== Sppl2b – Signal peptide peptidase-like 2B, Rattus norvegicus ==

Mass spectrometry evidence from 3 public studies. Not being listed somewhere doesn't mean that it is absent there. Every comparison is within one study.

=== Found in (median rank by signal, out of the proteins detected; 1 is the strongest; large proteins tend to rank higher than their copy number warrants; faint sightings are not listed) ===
  oligodendrocyte precursor cells — no. 1900 of 3400 (1 study)
  frontal cortex — no. 4200 of 6700 (1 study)

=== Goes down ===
  3 days of differentiation vs undifferentiated myoblasts [membrane-enriched fraction of rat L6 myoblast cell line differentiated into myotubes]: 1.3× (n=3)
  7-day myotubes vs undifferentiated myoblasts [membrane-enriched fraction of rat L6 myoblast cell line differentiated into myotubes]: 1.4× (n=3)